Enterococcus faecalis Cell division protein DivIVA (divIVA)

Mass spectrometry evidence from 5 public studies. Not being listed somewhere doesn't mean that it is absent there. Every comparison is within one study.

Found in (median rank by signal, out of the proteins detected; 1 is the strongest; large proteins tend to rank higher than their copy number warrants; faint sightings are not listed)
* cultured cells; rank 110 of 1700 (3 studies, 110 to 130)

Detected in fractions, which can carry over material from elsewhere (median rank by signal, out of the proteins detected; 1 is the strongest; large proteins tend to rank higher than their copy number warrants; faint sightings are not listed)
* cultured cells, soluble fraction; rank 110 of 1500 (1 study)

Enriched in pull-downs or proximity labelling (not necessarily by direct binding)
* probe A-PM-P1 50 µM vs DMSO — probe-labelled Enterococcus faecalis V583 cells, avidin pull-down — 2x (n=3)